VCL Vinculin, Bos taurus

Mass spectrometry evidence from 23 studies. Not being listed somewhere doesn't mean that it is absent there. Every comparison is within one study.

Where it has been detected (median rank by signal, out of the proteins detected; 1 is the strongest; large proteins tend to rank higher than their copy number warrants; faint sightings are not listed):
* granulosa cells — #34 of 4100 (1 study)
* arcuate nucleus — #40 of 4300 (1 study)
* MDBK cells — #37 of 3100 (1 study)
* MDBK cells (Bos taurus with Caprine alphaherpesvirus 1) — #38 of 3100 (1 study)
* rumen epithelium — #42 of 3000 (1 study)
* kidney — #66 of 5200 (1 study)
* endometrial epithelial cells — #39 of 1700 (1 study)
* testis — #71 of 4400 (1 study)
* anterior pituitary — #140 of 3800 (1 study)
* myoblasts — #200 of 4800 (1 study)
* corpus luteum — #140 of 1700 (1 study)
* submandibular gland — #200 of 3100 (1 study)
* skeletal muscle — #120 of 940 (1 study)
* cumulus cells — #260 of 2100 (1 study)
* longissimus thoracis muscle — #140 of 600 (1 study)
* blastocyst — #350 of 2200 (2 studies, 99 to 600)
* cerebral cortex — #570 of 1200 (1 study)
* embryo — #760 of 1700 (1 study)
* sperm — #1700 of 2500 (1 study)

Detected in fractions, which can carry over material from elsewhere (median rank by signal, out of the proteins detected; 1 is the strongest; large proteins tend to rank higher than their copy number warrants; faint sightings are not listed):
* oviduct, decellularized extracellular matrix — #85 of 2500 (1 study)
* ovarian medulla, decellularized extracellular matrix — #120 of 2200 (1 study)
* ovarian cortex, decellularized extracellular matrix — #160 of 1900 (1 study)
* endometrium, decellularized extracellular matrix — #210 of 1900 (1 study)
* heart, mitochondria — #310 of 3500 (1 study)
* blood serum, filter-retained particles — #170 of 1100 (1 study)

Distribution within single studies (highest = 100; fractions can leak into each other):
* oviduct decellularized extracellular matrix 100, ovarian medulla decellularized extracellular matrix 77, ovarian cortex decellularized extracellular matrix 44, endometrium decellularized extracellular matrix 29

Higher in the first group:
* dexamethasone vs none, both after mechanical injury, in culture medium of knee articular cartilage explants from 1-2-week-old calves: 4.8-fold (n=3)
* blastocyst vs 8-12 cell stage, in pools of 4 in vivo-developed embryos from Holstein donor cows: 2.9-fold (n=4)

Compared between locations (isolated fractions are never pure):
* endometrium vs oviduct, in Bos taurus decellularized extracellular matrix: 3.5-fold lower (n=10)
* ovarian cortex vs ovarian medulla, in Bos taurus decellularized extracellular matrix: 1.7-fold lower (n=10)